TG 16:0_18:0_20:4

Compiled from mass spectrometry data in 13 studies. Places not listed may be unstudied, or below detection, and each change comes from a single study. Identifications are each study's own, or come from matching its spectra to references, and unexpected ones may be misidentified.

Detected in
- blood plasma (Mus musculus); 3 studies
- basal ganglia (Mus musculus); 2 studies
- cerebellum (Mus musculus); 2 studies
- cerebral cortex (Mus musculus); 2 studies
- hippocampus (Mus musculus); 2 studies
- hypothalamus (Mus musculus); 2 studies
- medulla (Mus musculus); 2 studies
- midbrain (Mus musculus); 2 studies
- olfactory bulb (Mus musculus); 2 studies
- pons (Mus musculus); 2 studies
- thalamus (Mus musculus); 2 studies
- whole organism (Caenorhabditis elegans); 1 study
- HCT116 spheroids (Homo sapiens); 1 study
- HT-29 spheroids (Homo sapiens); 1 study
- U2OS cells (Homo sapiens); 1 study
- blood plasma (Homo sapiens); 1 study
- brain (Mus musculus); 1 study
- liver (Mus musculus); 1 study
- skeletal muscle (Mus musculus); 1 study
- testis (Mus musculus); 1 study
- retina (Mus musculus); 1 study
- mPDAC1 cells (Mus musculus); 1 study
- pancreatic tumor cancer cells (Mus musculus); 1 study
- pancreatic cancer cells (Mus musculus); 1 study

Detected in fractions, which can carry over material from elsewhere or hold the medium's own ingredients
- blood plasma, lipoprotein fractions (Mus musculus); 1 study

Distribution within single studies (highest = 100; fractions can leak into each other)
- Mus musculus: olfactory bulb 100, basal ganglia 92, hypothalamus 88, cerebral cortex 82, down to medulla 45

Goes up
- human U2OS osteosarcoma cells expressing Dmr-PERK; dimerizer (8 h) vs untreated: 3.3× (n=3)
- human U2OS osteosarcoma cells expressing Dmr-PERK; dimerizer (24 h) vs untreated: 6.8× (n=3)
- whole Caenorhabditis elegans worms fed RNAi bacteria; ncl-1 RNAi vs control RNAi, day 12 of adulthood: 1.6× (n=5)

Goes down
- KrasG12D; Trp53-null mouse pancreatic ductal adenocarcinoma cells (mPDAC1) cultured in RPMI-1640; lipid-depleted vs lipid-replete serum, in RPMI: 4.1× (n=3)
- KrasG12D; Trp53-null mouse pancreatic ductal adenocarcinoma cells (mPDAC1) cultured in TIFM; lipid-depleted vs lipid-replete serum, in TIFM: 11× (n=3)
- KrasG12D; Trp53-null mouse pancreatic ductal adenocarcinoma cells (mPDAC1) cultured in TIFM supplemented with 1.149 mM arginine; lipid-depleted vs lipid-replete serum, in TIFM + arginine: 3.4× (n=3)
- whole Caenorhabditis elegans worms fed RNAi bacteria; tif-IA RNAi vs control RNAi, day 2 of adulthood: 1.6× (n=5)
- whole Caenorhabditis elegans worms fed RNAi bacteria; tif-IA RNAi vs control RNAi, day 6 of adulthood: 2.5× (n=5)
- whole Caenorhabditis elegans worms fed RNAi bacteria; tif-IA RNAi vs control RNAi, day 12 of adulthood: 2.1× (n=5)

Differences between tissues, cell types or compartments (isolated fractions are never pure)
- brain regions of 92-week-old wild-type C57BL/6N mice; cerebellum vs cerebral cortex: 1.7× lower (n=16)